## pak-1 – Serine/threonine-protein kinase pak-1 in Caenorhabditis elegans

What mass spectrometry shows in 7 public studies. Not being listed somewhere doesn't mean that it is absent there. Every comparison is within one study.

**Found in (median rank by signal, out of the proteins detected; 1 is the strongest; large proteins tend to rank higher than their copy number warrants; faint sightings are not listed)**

whole animal; rank 2300 of 6000 (1 study)
whole body; rank 2900 of 5300 (2 studies, 2600 to 3300)
L4 larva; rank 3100 of 6000 (1 study)
whole organism; rank 3100 of 5300 (1 study)
young adult; rank 3600 of 5400 (1 study)

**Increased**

added Sip1 vs no added chaperone [insoluble fraction of lysate from non-synchronized hsp-17 deletion Caenorhabditis elegans heated at 37 °C]: 3× (n=4)

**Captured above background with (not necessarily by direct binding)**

DAF-16::TurboID pull-down vs control line pull-down, wild-type background [streptavidin pull-downs of biotinylated proteins from whole Caenorhabditis elegans animals]: quantified only in DAF-16 wild type (n=3)
DAF-16::TurboID pull-down in daf-2(e1370) vs control line pull-down [streptavidin pull-downs of biotinylated proteins from whole Caenorhabditis elegans animals]: quantified only in DAF-16 daf-2 (n=3)